== Sus scrofa Cell division cycle 34, ubiqiutin conjugating enzyme (CDC34) [A0A287BPQ6] ==

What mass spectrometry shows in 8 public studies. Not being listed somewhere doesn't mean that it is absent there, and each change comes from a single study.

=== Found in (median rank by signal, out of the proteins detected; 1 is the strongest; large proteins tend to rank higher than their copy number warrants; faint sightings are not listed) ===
sperm [rank 680 of 1800 (1 study)]
sperm [rank 1000 of 1700 (1 study)]
skeletal muscle [rank 1800 of 3000 (1 study)]
pancreatic ductal organoids [rank 3400 of 8300 (1 study)]
proximal colon [rank 2300 of 3500 (1 study)]
liver [rank 3000 of 5600 (1 study)]
longissimus dorsi muscle [rank 3000 of 5100 (1 study)]
pancreas [rank 4600 of 6900 (1 study)]

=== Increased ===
6 months vs 0 months old, large-body Lijiang pigs, in longissimus dorsi muscle of large-body Lijiang pigs: 1.7× (n=3)
6 months vs 0 months old, small-body Lijiang pigs, in longissimus dorsi muscle of small-body Lijiang pigs: 2.2× (n=3)